== Serine/threonine-protein kinase PRP4 homolog (Prp4k) in Rattus norvegicus ==

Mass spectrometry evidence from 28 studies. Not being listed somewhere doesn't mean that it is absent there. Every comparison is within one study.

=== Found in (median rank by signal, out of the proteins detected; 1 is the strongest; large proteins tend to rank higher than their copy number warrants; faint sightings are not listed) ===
- atrial cardiomyocytes; no. 890 of 4400 (1 study)
- INS-1 832/13 cells; no. 770 of 3200 (1 study)
- muscle; no. 550 of 1400 (1 study)
- INS-1 cells; no. 1500 of 5000 (1 study)
- neurointermediate lobe of pituitary; no. 1900 of 7800 (1 study)
- heart primordium; no. 2000 of 7200 (1 study)
- bone marrow mesenchymal stromal cells; no. 2200 of 7300 (1 study)
- primitive heart tube; no. 2300 of 7100 (1 study)
- INS-1E cells; no. 3000 of 10000 (1 study)
- cardiomyocytes; no. 2200 of 5500 (1 study)
- spleen; no. 1600 of 2600 (1 study)
- cortical neurons; no. 2300 of 4700 (1 study)
- testis; no. 1900 of 2900 (3 studies, 1700 to 3500)
- lung; no. 3200 of 7600 (2 studies, 3200 to 3300)
- lateral septum; no. 2300 of 3800 (1 study)
- hippocampus; no. 3200 of 6800 (2 studies, 3100 to 3400)
- cerebellum molecular layer; no. 2900 of 5100 (1 study)
- spinal cord; no. 3400 of 6600 (3 studies, 3000 to 4600)
- NR8383 cells; no. 3300 of 6000 (1 study)
- liver; no. 3200 of 5600 (2 studies, 2800 to 3700)
- kidney; no. 4000 of 7600 (2 studies, 3000 to 5100)
- glomerulus; no. 4200 of 6200 (1 study)
- frontal cortex; no. 4400 of 6700 (1 study)
- kidney tubules; no. 4100 of 5900 (1 study)

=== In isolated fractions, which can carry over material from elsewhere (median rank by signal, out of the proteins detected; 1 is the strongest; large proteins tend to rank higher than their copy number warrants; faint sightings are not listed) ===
- INS-1E cells, nucleus; no. 640 of 9300 (1 study)

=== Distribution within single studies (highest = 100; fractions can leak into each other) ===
- fractions of INS-1E cells: nucleus 100, whole 9, membranes 4, cytoplasm 1

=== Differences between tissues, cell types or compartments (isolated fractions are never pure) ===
- cytoplasm vs total lysate — Rattus norvegicus INS-1E cells — 11x lower (n=3)
- membrane fraction vs total lysate — Rattus norvegicus INS-1E cells — 3x lower (n=3)
- nucleus vs total lysate — Rattus norvegicus INS-1E cells — 11x higher (n=3)
- skeletal muscle vs liver, both fresh frozen — Rattus norvegicus — 11x higher (n=4)

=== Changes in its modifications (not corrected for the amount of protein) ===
- S292 phosphorylation (Q5RKH1): myocardial hypertrophy and fibrosis model vs control — rat cardiac cells in an in vitro model of myocardial hypertrophy and fibrosis — 1.8x lower (n=3)
- S368 phosphorylation (Q5RKH1): myocardial hypertrophy and fibrosis model vs control — rat cardiac cells in an in vitro model of myocardial hypertrophy and fibrosis — 1.7x higher (n=3)
- S569 phosphorylation (Q5RKH1): myocardial hypertrophy and fibrosis model vs control — rat cardiac cells in an in vitro model of myocardial hypertrophy and fibrosis — 2x higher (n=3)
- S88 phosphorylation (Q5RKH1): hyperosmotic stress vs untreated — differentiated rat L6 myotubes — 1.7x lower (n=3)
- S94 phosphorylation (Q5RKH1): hyperosmotic stress vs untreated — differentiated rat L6 myotubes — 1.6x lower (n=3)